## Phaeodactylum tricornutum atpB ATP synthase subunit beta, chloroplastic

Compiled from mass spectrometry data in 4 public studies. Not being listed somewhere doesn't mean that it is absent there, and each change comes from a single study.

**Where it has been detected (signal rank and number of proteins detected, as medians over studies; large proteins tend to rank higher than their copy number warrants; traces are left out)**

* cultured cells (Phaeodactylum tricornutum with Rhodophyticola sp.); #8 of 4600 (1 study)
* cultured cells (Phaeodactylum tricornutum with Marinobacter sp.); #8 of 4300 (1 study)
* cultured cells; #19 of 3100 (4 studies, 3 to 77)

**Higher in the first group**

* cultured Phaeodactylum tricornutum cells; nitrogen starvation (no nitrate) vs nitrogen-rich medium, 7 days: 1.9-fold (n=3)